Title: TOC75-3 (Protein TOC75-3, chloroplastic) in Arabidopsis thaliana

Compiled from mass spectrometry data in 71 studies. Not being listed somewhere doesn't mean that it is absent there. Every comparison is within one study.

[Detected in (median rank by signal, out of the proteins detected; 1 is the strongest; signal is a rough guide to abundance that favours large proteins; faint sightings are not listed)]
- cultured cells: no. 370 of 3500 (3 studies, 320 to 1100)
- cell suspension culture: no. 530 of 4800 (1 study)
- mature pollen: no. 490 of 3700 (1 study)
- seedling: no. 530 of 3800 (21 studies, middle half 370 to 780)
- dry seed: no. 510 of 2800 (1 study)
- leaf epidermis (Arabidopsis thaliana with Fusarium graminearum): no. 710 of 3600 (1 study)
- leaf epidermis: no. 750 of 3700 (1 study)
- rosette: no. 770 of 3800 (3 studies, 280 to 1500)
- leaf: no. 650 of 2600 (12 studies, middle half 500 to 720)
- shoot: no. 900 of 4400 (5 studies, 390 to 2100)
- seedling (Arabidopsis thaliana with Actinacidiphila cocklensis): no. 660 of 2400 (1 study)
- whole plant: no. 970 of 4600 (5 studies, 440 to 3300)
- seedling (Arabidopsis thaliana with Actinacidiphila bryophytorum): no. 700 of 2400 (1 study)
- seed: no. 1300 of 7800 (1 study)
- root: no. 1600 of 5700 (6 studies, 830 to 2500)
- embryo: no. 1300 of 1900 (1 study)

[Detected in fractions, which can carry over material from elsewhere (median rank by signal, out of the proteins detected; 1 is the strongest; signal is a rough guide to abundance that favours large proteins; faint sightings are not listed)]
- leaf, Golgi apparatus: no. 45 of 730 (1 study)
- leaf, lipid droplets: no. 20 of 140 (1 study)
- inflorescence, nuclei-enriched extract: no. 120 of 3200 (1 study)
- leaf, chloroplasts: no. 110 of 1400 (1 study)
- root, plasma membrane: no. 200 of 4800 (1 study)
- leaf nuclei, nuclear extract: no. 120 of 1600 (1 study)
- chloroplasts: no. 390 of 3700 (1 study)
- shoot, thylakoids: no. 460 of 2600 (1 study)
- seed, polysomes: no. 690 of 5300 (1 study)
- leaf, thylakoid membranes: no. 450 of 2000 (1 study)
- leaf, membranes: no. 470 of 2000 (2 studies, 370 to 580)
- cultured cells, clathrin-coated vesicles: no. 660 of 3400 (1 study)
- seed, monosomes: no. 1700 of 6300 (1 study)

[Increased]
- 72 h white light vs 0 h (etiolated), in whole seedlings of Arabidopsis thaliana Col-0 grown 3 days in the dark: 1.6-fold (n=3)
- 96 h white light vs 0 h (etiolated), in whole seedlings of Arabidopsis thaliana Col-0 grown 3 days in the dark: 1.7-fold (n=3)

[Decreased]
- 150 mM NaCl for 2 days vs untreated, in Col-0, in seedlings of Arabidopsis thaliana Col-0: 1.6-fold (n=3)
- carbon starvation vs control with carbon, in Arabidopsis thaliana Col-0 plants: 1.6-fold (n=4)
- nitrogen starvation vs control with nitrogen, in Arabidopsis thaliana Col-0 plants: 1.9-fold (n=4)
- carbon starvation vs control with carbon, in atg5 knockout, in Arabidopsis thaliana plants: 3-fold (n=4)
- nitrogen starvation vs control with nitrogen, in atg5 knockout, in Arabidopsis thaliana plants: 1.8-fold (n=4); this study has 3 more such comparisons

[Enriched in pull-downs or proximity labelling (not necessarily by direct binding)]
- YFP-RH3 pull-down vs untransformed control, Pst DC3000 (HopZ1a) inoculated, in anti-GFP pull-downs from leaves of adult Arabidopsis thaliana plants inoculated with Pseudomonas syringae pv. tomato DC3000 (HopZ1a): 3.1-fold (n=3)
- GAPCP1-GFP pull-down vs GFP alone, in anti-GFP pull-downs of granule-enriched lysate from Arabidopsis thaliana seedlings grown in liquid culture at room temperature: 2.7-fold (n=4)
- SWP73B-YFP pull-down vs YFP-only control, in anti-GFP pull-downs from three-week-old Arabidopsis thaliana plants: 2.6-fold (n=6)